## hsp90b1.S (Endoplasmin), Xenopus laevis

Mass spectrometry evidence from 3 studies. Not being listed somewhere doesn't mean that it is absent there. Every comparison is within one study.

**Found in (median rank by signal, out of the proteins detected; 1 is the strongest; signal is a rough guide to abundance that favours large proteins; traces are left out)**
• oocytes | rank 390 of 5100 (1 study)
• animal cap blastomeres | rank 180 of 740 (1 study)

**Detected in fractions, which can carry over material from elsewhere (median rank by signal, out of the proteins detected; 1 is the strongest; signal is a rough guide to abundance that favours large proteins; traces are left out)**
• egg extract, sucrose gradient fraction | rank 79 of 2000 (1 study)